## SpoE family protein (SPD_0774) in Streptococcus pneumoniae

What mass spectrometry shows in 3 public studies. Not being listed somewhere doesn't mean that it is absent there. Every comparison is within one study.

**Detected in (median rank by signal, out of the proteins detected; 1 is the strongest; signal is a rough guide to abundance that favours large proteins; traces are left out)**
cultured cells: #650 of 1300 (1 study)

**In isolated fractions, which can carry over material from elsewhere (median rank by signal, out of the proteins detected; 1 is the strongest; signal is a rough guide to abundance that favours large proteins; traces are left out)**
cultured cells, extracellular vesicles: #180 of 660 (1 study)

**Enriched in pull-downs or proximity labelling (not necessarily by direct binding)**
anti-FLAG pull-downs from formaldehyde-crosslinked Streptococcus pneumoniae D39 cells grown in BHI medium; GpsB-FLAG pull-down vs untagged wild-type mock pull-down: quantified only in GpsB-FLAG (n=3)